Title: Bacteroides thetaiotaomicron Flotillin-like protein (BT_4220)

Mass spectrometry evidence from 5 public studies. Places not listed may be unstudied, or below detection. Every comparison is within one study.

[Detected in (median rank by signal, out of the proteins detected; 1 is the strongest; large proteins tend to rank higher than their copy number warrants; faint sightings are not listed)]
- cultured cells — no. 490 of 1900 (4 studies, 190 to 690)
- cultured cells (Bacteroides thetaiotaomicron with Agathobacter rectalis) — no. 860 of 2000 (1 study)

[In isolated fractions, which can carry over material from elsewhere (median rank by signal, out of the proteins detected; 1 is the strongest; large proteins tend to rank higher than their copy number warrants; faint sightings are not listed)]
- cultured cells, membranes — no. 360 of 3200 (1 study)

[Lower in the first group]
- whole cells of Bacteroides thetaiotaomicron VPI-5482 | BT1221 (G6PDH) deletion vs wild type | 4.6x (n=6)